Vanillin sulfate

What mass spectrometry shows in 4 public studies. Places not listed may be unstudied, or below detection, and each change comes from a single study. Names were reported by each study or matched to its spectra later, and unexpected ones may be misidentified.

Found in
- cecal contents (Mus musculus)	2 studies
- cecal contents (Mus musculus with Clostridioides difficile)	1 study
- cecum (Mus musculus with Escherichia coli)	1 study
- cecum (Mus musculus)	1 study
- colon mucosa (Mus musculus)	1 study
- proximal small intestine contents (Mus musculus)	1 study
- mid small intestine contents (Mus musculus)	1 study
- distal small intestine contents (Mus musculus)	1 study

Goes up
- luminal contents of the cecum of C57BL/6 mice; amoxicillin vs vehicle: 29-fold (n=6)
- luminal contents of the colon of C57BL/6 mice; amoxicillin vs vehicle: 11-fold (n=5)
- luminal contents of the distal small intestine of C57BL/6 mice; amoxicillin vs vehicle: 3.8-fold (n=6)

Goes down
- cecal content of cefoperazone-treated adult C57BL/6 mice; 30 h after C. difficile challenge vs before challenge: 15-fold (n=7)